PF3D7_0311600 (Dolichyl-diphosphooligosaccharide--protein glycosyltransferase subunit 1), Plasmodium falciparum

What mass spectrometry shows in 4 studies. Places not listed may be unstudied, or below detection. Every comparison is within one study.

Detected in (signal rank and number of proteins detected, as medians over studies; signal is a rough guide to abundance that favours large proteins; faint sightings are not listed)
gametocytes | no. 820 of 4300 (1 study)
stage V gametocytes | no. 1200 of 2300 (1 study)
asexual blood stage (Plasmodium falciparum with Homo sapiens) | no. 2200 of 5900 (1 study)
cultured cells | no. 1800 of 3800 (2 studies, 1500 to 2100)